ABC-type transporter, periplasmic component, probable glutamate and aspartate transporter (Rmet_2540) in Cupriavidus metallidurans

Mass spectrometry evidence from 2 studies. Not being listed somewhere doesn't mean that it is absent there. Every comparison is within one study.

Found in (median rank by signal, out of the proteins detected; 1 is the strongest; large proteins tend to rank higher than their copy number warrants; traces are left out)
• cultured cells; rank 540 of 1900 (2 studies, 400 to 670)

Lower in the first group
• copper ions (3 days) vs untreated [Cupriavidus metallidurans CH34 cells in mineral water]: 2.1× (n=3)
• copper ions (4 days) vs untreated [Cupriavidus metallidurans CH34 cells in mineral water]: 2.8× (n=3)